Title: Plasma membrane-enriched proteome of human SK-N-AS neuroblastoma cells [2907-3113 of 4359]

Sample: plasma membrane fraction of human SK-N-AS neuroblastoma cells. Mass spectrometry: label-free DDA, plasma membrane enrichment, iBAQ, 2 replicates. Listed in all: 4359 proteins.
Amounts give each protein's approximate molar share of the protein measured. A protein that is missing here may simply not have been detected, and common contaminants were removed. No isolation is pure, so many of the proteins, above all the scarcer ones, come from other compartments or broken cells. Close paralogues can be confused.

  NCBP1 – Nuclear cap-binding protein subunit 1 [Q09161] [9.2 ppm, annotated in: nucleus and cytoplasm]
  PIGA – Phosphatidylinositol N-acetylglucosaminyltransferase subunit A [P37287] [9.2 ppm, annotated in: endoplasmic reticulum]
  RCL1 – RNA 3'-terminal phosphate cyclase-like protein [Q9Y2P8] [9.2 ppm, annotated in: nucleus and nucleolus]
  GXYLT1 – Glucoside xylosyltransferase 1 [Q4G148] [9.2 ppm, annotated in: membrane]
  TIMM21 – Mitochondrial import inner membrane translocase subunit Tim21 [Q9BVV7] [9.2 ppm, found in 1 of 2, annotated in: mitochondrion]
  ITGA7 – Integrin alpha-7 [Q13683] [9.2 ppm, annotated in: membrane]
  ACAD11 – Acyl-CoA dehydrogenase family member 11 [Q709F0] [9.1 ppm, annotated in: peroxisome and mitochondrion]
  ACAT1 – Acetyl-CoA acetyltransferase, mitochondrial [P24752] [9.1 ppm, annotated in: mitochondrion]
  CNN3 – Calponin-3 [Q15417] [9.1 ppm, found in 1 of 2]
  IDE – Insulin-degrading enzyme [P14735] [9.1 ppm, found in 1 of 2, annotated in: cytoplasm and cytosol]
  PLXND1 – Plexin-D1 [Q9Y4D7] [9.1 ppm, annotated in: cell membrane and cell projection]
  LIG1 – DNA ligase 1 [P18858] [9.1 ppm, annotated in: nucleus]
  DCTPP1 – dCTP pyrophosphatase 1 [Q9H773] [9.1 ppm, found in 1 of 2, annotated in: mitochondrion and nucleus]
  NUDCD3 – NudC domain-containing protein 3 [Q8IVD9] [9 ppm]
  CPT2 – Carnitine O-palmitoyltransferase 2, mitochondrial [P23786] [9 ppm, annotated in: mitochondrion]
  TP53RK – EKC/KEOPS complex subunit TP53RK [Q96S44] [9 ppm, annotated in: cytoplasm and nucleus]
  TIAL1 – Nucleolysin TIAR [Q01085] [9 ppm, found in 1 of 2, annotated in: nucleus and cytoplasm]
  OSGEP – tRNA N6-adenosine threonylcarbamoyltransferase [Q9NPF4] [9 ppm, found in 1 of 2, annotated in: cytoplasm and nucleus]
  HACE1 – E3 ubiquitin-protein ligase HACE1 [Q8IYU2] [9 ppm, found in 1 of 2, annotated in: Golgi and cytoplasm]
  CTPS1 – CTP synthase 1 [P17812] [9 ppm, annotated in: cytoplasm and cytosol]
  ERCC3 – General transcription and DNA repair factor IIH helicase/translocase subunit XPB [P19447] [9 ppm, annotated in: nucleus]
  BAG5 – BAG family molecular chaperone regulator 5 [Q9UL15] [9 ppm]
  IGFBP4 – Insulin-like growth factor-binding protein 4 [P22692] [9 ppm, annotated in: secreted]
  DBNL – Drebrin-like protein [Q9UJU6] [9 ppm, annotated in: cytoplasm and cytoskeleton]
  LRP10 – Low-density lipoprotein receptor-related protein 10 [Q7Z4F1] [9 ppm, annotated in: membrane and coated pit]
  POLR2D – DNA-directed RNA polymerase II subunit RPB4 [O15514] [9 ppm, annotated in: nucleus]
  GASK1B – Golgi-associated kinase 1B [Q6UWH4] [9 ppm, annotated in: Golgi]
  PI4KA – Phosphatidylinositol 4-kinase alpha [P42356] [9 ppm, annotated in: cytoplasm and cell membrane]
  CHPF2 – Chondroitin sulfate glucuronyltransferase [Q9P2E5] [8.9 ppm, annotated in: Golgi]
  CPNE2 – Copine-2 [Q96FN4] [8.9 ppm, annotated in: cytoplasm and nucleus]
  WDR77 – Methylosome protein WDR77 [Q9BQA1] [8.9 ppm, found in 1 of 2, annotated in: nucleus and cytoplasm]
  ADCY9 – Adenylate cyclase type 9 [O60503] [8.9 ppm, annotated in: cell membrane]
  MFSD6 – Major facilitator superfamily domain-containing protein 6 [Q6ZSS7] [8.9 ppm, annotated in: membrane]
  SDHAF2 – Succinate dehydrogenase assembly factor 2, mitochondrial [Q9NX18] [8.9 ppm, annotated in: mitochondrion]
  DNAJC16 – DnaJ homolog subfamily C member 16 [Q9Y2G8] [8.9 ppm, annotated in: endoplasmic reticulum]
  C2CD5 – C2 domain-containing protein 5 [Q86YS7] [8.9 ppm, annotated in: cytoplasmic vesicle membrane and cytoplasm]
  YIF1A – Protein YIF1A [O95070] [8.8 ppm, found in 1 of 2, annotated in: endoplasmic reticulum and Golgi]
  MMTAG2 – Multiple myeloma tumor-associated protein 2 [Q9BU76] [8.8 ppm, found in 1 of 2]
  TIMP2 – Metalloproteinase inhibitor 2 [P16035] [8.8 ppm, found in 1 of 2, annotated in: secreted]
  NUMB – Protein numb homolog [P49757] [8.8 ppm, annotated in: cell membrane and endosome membrane]
  ANKLE2 – Ankyrin repeat and LEM domain-containing protein 2 [Q86XL3] [8.8 ppm, annotated in: endoplasmic reticulum]
  CAB39 – Calcium-binding protein 39 [Q9Y376] [8.8 ppm, annotated in: cytoplasm]
  VPS51 – Vacuolar protein sorting-associated protein 51 homolog [Q9UID3] [8.8 ppm, annotated in: Golgi and recycling endosome]
  SCAF4 – SR-related and CTD-associated factor 4 [O95104] [8.8 ppm, annotated in: nucleus]
  PTPN11 – Tyrosine-protein phosphatase non-receptor type 11 [Q06124] [8.8 ppm, annotated in: cytoplasm and nucleus]
  NSUN2 – RNA cytosine C(5)-methyltransferase NSUN2 [Q08J23] [8.8 ppm, annotated in: nucleus and nucleolus]
  AP3M1 – AP-3 complex subunit mu-1 [Q9Y2T2] [8.7 ppm, found in 1 of 2, annotated in: Golgi and cytoplasmic vesicle membrane]
  EFCAB14 – EF-hand calcium-binding domain-containing protein 14 [O75071] [8.7 ppm]
  GPRIN1 – G protein-regulated inducer of neurite outgrowth 1 [Q7Z2K8] [8.7 ppm, annotated in: cell membrane and cell projection]
  FUCA1 – Tissue alpha-L-fucosidase [P04066] [8.7 ppm, annotated in: lysosome]
  RBM19 – Probable RNA-binding protein 19 [Q9Y4C8] [8.7 ppm, annotated in: nucleus and nucleolus]
  LRCH4 – Leucine-rich repeat and calponin homology domain-containing protein 4 [O75427] [8.7 ppm, annotated in: cell membrane]
  AKR7A2 – Aflatoxin B1 aldehyde reductase member 2 [O43488] [8.7 ppm, annotated in: mitochondrion and Golgi]
  SRP72 – Signal recognition particle subunit SRP72 [O76094] [8.7 ppm, annotated in: cytoplasm and endoplasmic reticulum]
  KIF5B – Kinesin-1 heavy chain [P33176] [8.7 ppm, annotated in: cytoplasm and cytoskeleton]
  PNPLA8 – Calcium-independent phospholipase A2-gamma [Q9NP80] [8.6 ppm, annotated in: endoplasmic reticulum and mitochondrion]
  SLC25A14 – Brain mitochondrial carrier protein 1 [O95258] [8.6 ppm, annotated in: mitochondrion]
  GSK3B – Glycogen synthase kinase-3 beta [P49841] [8.6 ppm, annotated in: cytoplasm and nucleus]
  RAB36 – Ras-related protein Rab-36 [O95755] [8.6 ppm, annotated in: Golgi]
  POLA2 – DNA polymerase alpha subunit B [Q14181] [8.6 ppm, annotated in: nucleus]
  NECTIN3 – Nectin-3 [Q9NQS3] [8.5 ppm, annotated in: cell membrane and postsynaptic cell membrane]
  MARCHF6 – E3 ubiquitin-protein ligase MARCHF6 [O60337] [8.5 ppm, annotated in: endoplasmic reticulum]
  MED4 – Mediator of RNA polymerase II transcription subunit 4 [Q9NPJ6] [8.5 ppm, annotated in: nucleus]
  SLC8A1 – Sodium/calcium exchanger 1 [P32418] [8.5 ppm, found in 1 of 2, annotated in: cell membrane]
  B4GALT5 – Beta-1,4-galactosyltransferase 5 [O43286] [8.5 ppm, annotated in: Golgi]
  PEX3 – Peroxisomal biogenesis factor 3 [P56589] [8.5 ppm, annotated in: peroxisome]
  MBLAC2 – Acyl-coenzyme A thioesterase MBLAC2 [Q68D91] [8.5 ppm, found in 1 of 2, annotated in: endoplasmic reticulum and cell membrane]
  CNOT1 – CCR4-NOT transcription complex subunit 1 [A5YKK6] [8.5 ppm, annotated in: cytoplasm and p-body]
  POMGNT2 – Protein O-linked-mannose beta-1,4-N-acetylglucosaminyltransferase 2 [Q8NAT1] [8.5 ppm, annotated in: endoplasmic reticulum]
  SMPDL3B – Acid sphingomyelinase-like phosphodiesterase 3b [Q92485] [8.5 ppm, annotated in: secreted and cell membrane]
  MIA2 – Melanoma inhibitory activity protein 2 [Q96PC5] [8.5 ppm, annotated in: endoplasmic reticulum]
  GALC – Galactocerebrosidase [P54803] [8.5 ppm, annotated in: lysosome]
  SAFB – Scaffold attachment factor B1 [Q15424] [8.5 ppm, annotated in: nucleus]
  CKAP5 – Cytoskeleton-associated protein 5 [Q14008] [8.5 ppm, annotated in: cytoplasm and cytoskeleton]
  ACP3 – Prostatic acid phosphatase [P15309] [8.5 ppm, annotated in: secreted and cell membrane]
  TJP1 – Tight junction protein 1 [Q07157] [8.5 ppm, annotated in: cell membrane and cell junction]
  RFC1 – Replication factor C subunit 1 [P35251] [8.5 ppm, annotated in: nucleus]
  ACBD3 – Golgi resident protein GCP60 [Q9H3P7] [8.5 ppm, annotated in: Golgi and mitochondrion]
  EHD2 – EH domain-containing protein 2 [Q9NZN4] [8.4 ppm, annotated in: cell membrane and membrane]
  SMPD4 – Sphingomyelin phosphodiesterase 4 [Q9NXE4] [8.4 ppm, annotated in: endoplasmic reticulum and Golgi]
  TRABD – TraB domain-containing protein [Q9H4I3] [8.4 ppm]
  STEAP2 – Metalloreductase STEAP2 [Q8NFT2] [8.4 ppm, found in 1 of 2, annotated in: endosome membrane and cell membrane]
  MTPAP – Poly(A) RNA polymerase, mitochondrial [Q9NVV4] [8.4 ppm, annotated in: cytoplasm and mitochondrion]
  TCERG1 – Transcription elongation regulator 1 [O14776] [8.4 ppm, annotated in: nucleus]
  MTHFSD – Methenyltetrahydrofolate synthase domain-containing protein [Q2M296] [8.4 ppm, found in 1 of 2]
  MZT2B/MZT2A – Mitotic-spindle organizing protein 2B [Q6NZ67] [8.4 ppm, found in 1 of 2, annotated in: cytoplasm and cytoskeleton]
  TNS1 – Tensin-1 [Q9HBL0] [8.4 ppm, annotated in: cell surface and cell junction]
  CHPF – Chondroitin sulfate synthase 2 [Q8IZ52] [8.4 ppm, annotated in: Golgi and cytoplasm]
  RCN3 – Reticulocalbin-3 [Q96D15] [8.4 ppm, found in 1 of 2, annotated in: endoplasmic reticulum]
  TMIGD2 – Transmembrane and immunoglobulin domain-containing protein 2 [Q96BF3] [8.4 ppm, found in 1 of 2, annotated in: cell membrane]
  SLC41A3 – Solute carrier family 41 member 3 [Q96GZ6] [8.4 ppm, annotated in: mitochondrion]
  APOL2 – Apolipoprotein L2 [Q9BQE5] [8.3 ppm, found in 1 of 2, annotated in: cytoplasm]
  BCAP29 – B-cell receptor-associated protein 29 [Q9UHQ4] [8.3 ppm, annotated in: endoplasmic reticulum]
  TMEM94 – Transmembrane protein 94 [Q12767] [8.3 ppm, annotated in: endoplasmic reticulum]
  CNDP2 – Cytosolic non-specific dipeptidase [Q96KP4] [8.3 ppm, annotated in: cytoplasm]
  EIF3K – Eukaryotic translation initiation factor 3 subunit K [Q9UBQ5] [8.3 ppm, found in 1 of 2, annotated in: nucleus and cytoplasm]
  PRKAB1 – 5'-AMP-activated protein kinase subunit beta-1 [Q9Y478] [8.3 ppm, found in 1 of 2]
  ISG20L2 – Interferon-stimulated 20 kDa exonuclease-like 2 [Q9H9L3] [8.3 ppm, annotated in: nucleus and nucleolus]
  FRS2 – Fibroblast growth factor receptor substrate 2 [Q8WU20] [8.2 ppm, annotated in: endomembrane system]
  TAF4 – Transcription initiation factor TFIID subunit 4 [O00268] [8.2 ppm, found in 1 of 2, annotated in: nucleus]
  DHRS4/DHRS4L1 – Dehydrogenase/reductase SDR family member 4 [Q9BTZ2] [8.2 ppm, annotated in: peroxisome and nucleus]
  ACADM – Medium-chain specific acyl-CoA dehydrogenase, mitochondrial [P11310] [8.2 ppm, annotated in: mitochondrion]
  B4GALT3 – Beta-1,4-galactosyltransferase 3 [O60512] [8.2 ppm, annotated in: Golgi]
  TYW1 – S-adenosyl-L-methionine-dependent tRNA 4-demethylwyosine synthase TYW1 [Q9NV66] [8.2 ppm]
  USO1 – General vesicular transport factor p115 [O60763] [8.2 ppm, annotated in: cytoplasm and cytosol]
  GALNT1 – Polypeptide N-acetylgalactosaminyltransferase 1 [Q10472] [8.2 ppm, found in 1 of 2, annotated in: Golgi and secreted]
  SUMO1 – Small ubiquitin-related modifier 1 [P63165] [8.2 ppm, found in 1 of 2, annotated in: nucleus and cytoplasm]
  PALM2AKAP2 – PALM2-AKAP2 fusion protein [Q9Y2D5] [8.1 ppm, annotated in: apical cell membrane]
  TIPRL – TIP41-like protein [O75663] [8.1 ppm, annotated in: cytoplasm]
  KIAA1549 – UPF0606 protein KIAA1549 [Q9HCM3] [8.1 ppm, annotated in: membrane and cell projection]
  DNM2 – Dynamin-2 [P50570] [8.1 ppm, annotated in: cytoplasm and cytoskeleton]
  EPB41L5 – Band 4.1-like protein 5 [Q9HCM4] [8.1 ppm, annotated in: cytoplasm and cell junction]
  FGFR1 – Fibroblast growth factor receptor 1 [P11362] [8.1 ppm, annotated in: cell membrane and nucleus]
  THOC6 – THO complex subunit 6 [Q86W42] [8.1 ppm, annotated in: nucleus]
  ARV1 – Protein ARV1 [Q9H2C2] [8.1 ppm, found in 1 of 2, annotated in: endoplasmic reticulum]
  UBL4A – Ubiquitin-like protein 4A [P11441] [8 ppm, found in 1 of 2, annotated in: cytoplasm and cytosol]
  STAM – Signal transducing adapter molecule 1 [Q92783] [8 ppm, annotated in: cytoplasm and early endosome membrane]
  CSNK1G2 – Casein kinase I isoform gamma-2 [P78368] [8 ppm, annotated in: cytoplasm and cell cortex]
  WDR20 – WD repeat-containing protein 20 [Q8TBZ3] [8 ppm, found in 1 of 2, annotated in: cytoplasm and nucleus]
  ATL1 – Atlastin-1 [Q8WXF7] [8 ppm, annotated in: endoplasmic reticulum and Golgi]
  ANAPC7 – Anaphase-promoting complex subunit 7 [Q9UJX3] [8 ppm, annotated in: cytoplasm and cytoskeleton]
  LSM8 – U6 snRNA-associated Sm-like protein LSm8 [O95777] [8 ppm, found in 1 of 2, annotated in: nucleus]
  SNX1 – Sorting nexin-1 [Q13596] [8 ppm, annotated in: endosome membrane and Golgi]
  NAGLU – Alpha-N-acetylglucosaminidase [P54802] [8 ppm, annotated in: lysosome]
  MTA2 – Metastasis-associated protein MTA2 [O94776] [8 ppm, found in 1 of 2, annotated in: nucleus]
  AP1S2 – AP-1 complex subunit sigma-2 [P56377] [8 ppm, found in 1 of 2, annotated in: Golgi and cytoplasmic vesicle membrane]
  B3GALNT2 – UDP-GalNAc:beta-1,3-N-acetylgalactosaminyltransferase 2 [Q8NCR0] [8 ppm, annotated in: Golgi and endoplasmic reticulum]
  ALG8 – Dolichyl pyrophosphate Glc1Man9GlcNAc2 alpha-1,3-glucosyltransferase [Q9BVK2] [8 ppm, found in 1 of 2, annotated in: endoplasmic reticulum]
  WASHC5 – WASH complex subunit 5 [Q12768] [7.9 ppm, annotated in: cytoplasm and cytosol]
  USP20 – Ubiquitin carboxyl-terminal hydrolase 20 [Q9Y2K6] [7.9 ppm, found in 1 of 2, annotated in: cytoplasm and endoplasmic reticulum]
  FRMD5 – FERM domain-containing protein 5 [Q7Z6J6] [7.9 ppm, annotated in: membrane and cell junction]
  P4HTM – Transmembrane prolyl 4-hydroxylase [Q9NXG6] [7.9 ppm, annotated in: endoplasmic reticulum]
  ATXN2L – Ataxin-2-like protein [Q8WWM7] [7.9 ppm, found in 1 of 2, annotated in: membrane and cytoplasm]
  GOT1 – Aspartate aminotransferase, cytoplasmic [P17174] [7.9 ppm, annotated in: cytoplasm]
  BLVRA – Biliverdin reductase A [P53004] [7.9 ppm, annotated in: cytoplasm and cytosol]
  NEU3 – Sialidase-3 [Q9UQ49] [7.8 ppm, annotated in: cell membrane and membrane]
  MORF4L1 – Mortality factor 4-like protein 1 [Q9UBU8] [7.8 ppm, annotated in: nucleus]
  UTP15 – U3 small nucleolar RNA-associated protein 15 homolog [Q8TED0] [7.8 ppm, annotated in: nucleus and nucleolus]
  MTG1 – Mitochondrial ribosome-associated GTPase 1 [Q9BT17] [7.8 ppm, annotated in: mitochondrion]
  SLC7A4 – Cationic amino acid transporter 4 [O43246] [7.8 ppm, found in 1 of 2, annotated in: membrane]
  MTFP1 – Mitochondrial fission process protein 1 [Q9UDX5] [7.8 ppm, found in 1 of 2, annotated in: mitochondrion]
  PAFAH1B1 – Platelet-activating factor acetylhydrolase IB subunit beta [P43034] [7.8 ppm, annotated in: cytoplasm and cytoskeleton]
  SUMF1 – Formylglycine-generating enzyme [Q8NBK3] [7.8 ppm, annotated in: endoplasmic reticulum]
  CARS1 – Cysteine--tRNA ligase, cytoplasmic [P49589] [7.8 ppm, annotated in: cytoplasm]
  RRP9 – U3 small nucleolar RNA-interacting protein 2 [O43818] [7.8 ppm, annotated in: nucleus and nucleolus]
  TEX10 – Testis-expressed protein 10 [Q9NXF1] [7.7 ppm, annotated in: nucleus and nucleoplasm]
  NT5C – 5'(3')-deoxyribonucleotidase, cytosolic type [Q8TCD5] [7.7 ppm, found in 1 of 2, annotated in: cytoplasm]
  KIF14 – Kinesin-like protein KIF14 [Q15058] [7.7 ppm, annotated in: nucleus and cytoplasm]
  MAP2K2 – Dual specificity mitogen-activated protein kinase kinase 2 [P36507] [7.7 ppm, annotated in: cytoplasm and membrane]
  HEATR3 – HEAT repeat-containing protein 3 [Q7Z4Q2] [7.7 ppm]
  CCDC22 – Coiled-coil domain-containing protein 22 [O60826] [7.7 ppm, annotated in: endosome and cytoplasm]
  MTAP – S-methyl-5'-thioadenosine phosphorylase [Q13126] [7.7 ppm, annotated in: cytoplasm and nucleus]
  DDX41 – Probable ATP-dependent RNA helicase DDX41 [Q9UJV9] [7.7 ppm, found in 1 of 2, annotated in: nucleus and cytoplasm]
  DECR2 – Peroxisomal 2,4-dienoyl-CoA reductase [(3E)-enoyl-CoA-producing] [Q9NUI1] [7.7 ppm, found in 1 of 2, annotated in: peroxisome]
  SLCO4A1 – Solute carrier organic anion transporter family member 4A1 [Q96BD0] [7.7 ppm, annotated in: cell membrane]
  CLCN5 – H(+)/Cl(-) exchange transporter 5 [P51795] [7.7 ppm, annotated in: Golgi and endosome membrane]
  POLR1E – DNA-directed RNA polymerase I subunit RPA49 [Q9GZS1] [7.6 ppm, annotated in: nucleus and nucleolus]
  COG4 – Conserved oligomeric Golgi complex subunit 4 [Q9H9E3] [7.6 ppm, annotated in: cytoplasm and cytosol]
  ATG16L1 – Autophagy-related protein 16-1 [Q676U5] [7.6 ppm, found in 1 of 2, annotated in: cytoplasm and preautophagosomal structure membrane]
  SUN1 – SUN domain-containing protein 1 [O94901] [7.6 ppm, annotated in: nucleus]
  PWP1 – Periodic tryptophan protein 1 homolog [Q13610] [7.6 ppm, annotated in: nucleus and nucleolus]
  EXOC3 – Exocyst complex component 3 [O60645] [7.6 ppm, annotated in: cytoplasm and perinuclear region]
  SGCE – Epsilon-sarcoglycan [O43556] [7.6 ppm, annotated in: cell membrane and sarcolemma]
  PLCXD1 – PI-PLC X domain-containing protein 1 [Q9NUJ7] [7.6 ppm, annotated in: cytoplasm]
  RUSC2 – AP-4 complex accessory subunit RUSC2 [Q8N2Y8] [7.6 ppm, found in 1 of 2, annotated in: cytoplasm and cytosol]
  BTN2A1 – Butyrophilin subfamily 2 member A1 [Q7KYR7] [7.6 ppm, annotated in: membrane]
  SUN2 – SUN domain-containing protein 2 [Q9UH99] [7.6 ppm, annotated in: nucleus and endosome membrane]
  NTPCR – Cancer-related nucleoside-triphosphatase [Q9BSD7] [7.6 ppm]
  AARS1 – Alanine--tRNA ligase, cytoplasmic [P49588] [7.6 ppm, annotated in: cytoplasm and nucleus]
  FAF1 – FAS-associated factor 1 [Q9UNN5] [7.6 ppm, found in 1 of 2, annotated in: nucleus]
  AKAP8 – A-kinase anchor protein 8 [O43823] [7.6 ppm, annotated in: nucleus and nucleolus]
  PLCD3 – 1-phosphatidylinositol 4,5-bisphosphate phosphodiesterase delta-3 [Q8N3E9] [7.6 ppm, annotated in: membrane and cytoplasm]
  SDAD1 – Protein SDA1 homolog [Q9NVU7] [7.6 ppm, annotated in: nucleus and nucleolus]
  SLC44A1 – Choline transporter-like protein 1 [Q8WWI5] [7.6 ppm, annotated in: cell membrane and mitochondrion]
  NOL10 – Nucleolar protein 10 [Q9BSC4] [7.6 ppm, annotated in: nucleus and nucleolus]
  POP7 – Ribonuclease P protein subunit p20 [O75817] [7.5 ppm, found in 1 of 2, annotated in: nucleus and nucleolus]
  UBR4 – E3 ubiquitin-protein ligase UBR4 [Q5T4S7] [7.5 ppm, annotated in: cytoplasm and cytoskeleton]
  LRRC47 – Leucine-rich repeat-containing protein 47 [Q8N1G4] [7.5 ppm]
  EMC4 – ER membrane protein complex subunit 4 [Q5J8M3] [7.5 ppm, found in 1 of 2, annotated in: endoplasmic reticulum]
  NDRG2 – Protein NDRG2 [Q9UN36] [7.5 ppm, annotated in: cytoplasm and perinuclear region]
  FNTA – Protein farnesyltransferase/geranylgeranyltransferase type-1 subunit alpha [P49354] [7.5 ppm]
  DDX19A – ATP-dependent RNA helicase DDX19A [Q9NUU7] [7.5 ppm, annotated in: cytoplasm and nucleus]
  GTF2F1 – General transcription factor IIF subunit 1 [P35269] [7.5 ppm, annotated in: nucleus]
  NEDD4 – E3 ubiquitin-protein ligase NEDD4 [P46934] [7.5 ppm, annotated in: cytoplasm and nucleus]
  CASP3 – Caspase-3 [P42574] [7.5 ppm, annotated in: cytoplasm]
  NUDT19 – Acyl-coenzyme A diphosphatase NUDT19 [A8MXV4] [7.5 ppm, annotated in: peroxisome]
  RIOX2 – Ribosomal oxygenase 2 [Q8IUF8] [7.5 ppm, annotated in: nucleus and nucleolus]
  GDAP2 – Ganglioside-induced differentiation-associated protein 2 [Q9NXN4] [7.5 ppm]
  TOM1L2 – TOM1-like protein 2 [Q6ZVM7] [7.5 ppm]
  RASA4/RASA4B – Ras GTPase-activating protein 4 [O43374] [7.5 ppm, annotated in: cytoplasm and cytosol]
  STK24 – Serine/threonine-protein kinase 24 [Q9Y6E0] [7.5 ppm, annotated in: cytoplasm and nucleus]
  LRRC17 – Leucine-rich repeat-containing protein 17 [Q8N6Y2] [7.4 ppm, annotated in: secreted and extracellular space]
  PRPF3 – U4/U6 small nuclear ribonucleoprotein Prp3 [O43395] [7.4 ppm, annotated in: nucleus]
  RNFT2 – E3 ubiquitin-protein ligase RNFT2 [Q96EX2] [7.4 ppm, annotated in: membrane]
  PDS5A – Sister chromatid cohesion protein PDS5 homolog A [Q29RF7] [7.4 ppm, annotated in: nucleus]
  UFD1 – Ubiquitin recognition factor in ER-associated degradation protein 1 [Q92890] [7.4 ppm, found in 1 of 2, annotated in: nucleus and cytoplasm]
  PABPN1 – Polyadenylate-binding protein 2 [Q86U42] [7.4 ppm, found in 1 of 2, annotated in: nucleus and cytoplasm]
  HGSNAT – Heparan-alpha-glucosaminide N-acetyltransferase [Q68CP4] [7.4 ppm, annotated in: lysosome]
  FIBP – Acidic fibroblast growth factor intracellular-binding protein [O43427] [7.4 ppm, annotated in: nucleus and endomembrane system]
  EI24 – Etoposide-induced protein 2.4 homolog [O14681] [7.4 ppm, found in 1 of 2, annotated in: nucleus and cytoplasm]
  EIF2B4 – Translation initiation factor eIF2B subunit delta [Q9UI10] [7.4 ppm, annotated in: cytoplasm and cytosol]
  SRPK2 – SRSF protein kinase 2 [P78362] [7.3 ppm, annotated in: cytoplasm and nucleus]
  UACA – Uveal autoantigen with coiled-coil domains and ankyrin repeats [Q9BZF9] [7.3 ppm, annotated in: nucleus and cytoplasm]
  GPN3 – GPN-loop GTPase 3 [Q9UHW5] [7.3 ppm, found in 1 of 2]
  AGRN – Agrin [O00468] [7.3 ppm, annotated in: secreted and extracellular space]
  EPN2 – Epsin-2 [O95208] [7.3 ppm, found in 1 of 2, annotated in: cytoplasm and cytoplasmic vesicle]
  DNAJC9 – DnaJ homolog subfamily C member 9 [Q8WXX5] [7.3 ppm, found in 1 of 2, annotated in: nucleus and cytoplasm]